Title: Pseudomonas putida UDP-N-acetylmuramoylalanine--D-glutamate ligase (murD) [Q88N78]

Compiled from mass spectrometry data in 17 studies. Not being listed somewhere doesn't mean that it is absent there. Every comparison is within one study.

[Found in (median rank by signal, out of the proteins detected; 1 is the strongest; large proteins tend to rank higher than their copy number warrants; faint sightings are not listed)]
• cultured cells [no. 720 of 2000 (16 studies, middle half 600 to 900)]

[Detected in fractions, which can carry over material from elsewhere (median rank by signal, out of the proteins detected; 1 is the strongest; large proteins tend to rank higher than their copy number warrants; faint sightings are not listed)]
• cultured cells, membranes [no. 380 of 2400 (1 study)]

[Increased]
• 2-aminoethylphosphonate as sole phosphorus source vs low phosphate [membrane-enriched fraction of cultured Pseudomonas putida BIRD-1 ΔaepXVW mutant cells]: 2.6× (n=3)
• 24 h vs 8 h in deepwell plates [Pseudomonas putida KT2440 engineered strain 2595]: 2× (n=3)
• 48 h vs 8 h in deepwell plates [Pseudomonas putida KT2440 engineered strain 2595]: 1.9× (n=3)
• 24 h vs 8 h in tubes [Pseudomonas putida KT2440 engineered strain 2595]: 1.7× (n=3)
• 48 h vs 8 h in tubes [Pseudomonas putida KT2440 engineered strain 2595]: 2.7× (n=3)

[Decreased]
• p-coumarate added to D-alanine and L-malate vs D-alanine and L-malate alone [engineered Pseudomonas putida KT2440 strain grown in M9 minimal medium]: 1.6× (n=3)
• acetate-evolved clone vs parental strain, both grown in 100 mM acetate [genome-reduced Pseudomonas putida KT2440 SEM1.4 cells grown on acetate minimal medium]: 2.3× (n=4)